## Arabidopsis thaliana SEC23E (Protein transport protein SEC23 E) [Q9LUG1]

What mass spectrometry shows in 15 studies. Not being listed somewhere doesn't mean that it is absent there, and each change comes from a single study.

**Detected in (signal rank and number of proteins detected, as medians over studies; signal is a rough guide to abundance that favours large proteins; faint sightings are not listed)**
- seed | #1000 of 7800 (1 study)
- whole plant | #2400 of 4300 (2 studies, 2300 to 2600)
- seedling | #2800 of 5400 (6 studies, 2100 to 3300)
- cell suspension culture | #2700 of 4800 (1 study)
- root | #3300 of 6600 (5 studies, 1200 to 4900)
- shoot | #3500 of 6100 (2 studies, 2900 to 4200)

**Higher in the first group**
- 150 mM NaCl for 2 days vs untreated, in Col-0 — seedlings of Arabidopsis thaliana Col-0 — 2-fold (n=3)
- carbon starvation vs control with carbon — Arabidopsis thaliana Col-0 plants — 1.6-fold (n=4)
- carbon starvation vs control with carbon, in atg5 knockout — Arabidopsis thaliana plants — 2.9-fold (n=4)
- nitrogen starvation vs control with nitrogen, in atg5 knockout — Arabidopsis thaliana plants — 1.8-fold (n=4)
- carbon starvation vs control with carbon, in atg7 knockout — Arabidopsis thaliana plants — 1.7-fold (n=4)